**PP_1748 (Osmoprotectant NAGGN system M42 family peptidase) in Pseudomonas putida [Q88M27]**

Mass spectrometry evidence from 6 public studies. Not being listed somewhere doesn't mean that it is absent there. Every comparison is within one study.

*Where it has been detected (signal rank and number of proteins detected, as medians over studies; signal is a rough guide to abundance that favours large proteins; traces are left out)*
cultured cells; no. 1700 of 2800 (2 studies, 1100 to 2400)

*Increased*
Pseudomonas putida KT2440 strain HGL0640 cultured in M9 glucose medium | isoprenol vs no isoprenol | 2.2× (n=3)
Pseudomonas putida KT2440 carrying an empty vector | 1 g/L isoprenol vs no isoprenol | 5.3× (n=4)
Pseudomonas putida KT2440 engineered strain 2595 | 24 h vs 8 h in deepwell plates | 5× (n=3)
Pseudomonas putida KT2440 engineered strain 2595 | 48 h vs 8 h in deepwell plates | 5.7× (n=3)
Pseudomonas putida KT2440 engineered strain 2595 | 24 h vs 8 h in tubes | 6× (n=3)
Pseudomonas putida KT2440 engineered strain 2595 | 48 h vs 8 h in tubes | 9.1× (n=3)
Pseudomonas putida KT2440 cells in early exponential growth | 0.2 mM NaF vs no NaF in crcB deletion | 3.1× (n=3)

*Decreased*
engineered Pseudomonas putida KT2440 strain grown in M9 minimal medium | p-coumarate added to D-alanine and L-malate vs D-alanine and L-malate alone | quantified only in alanine + malate (n=3)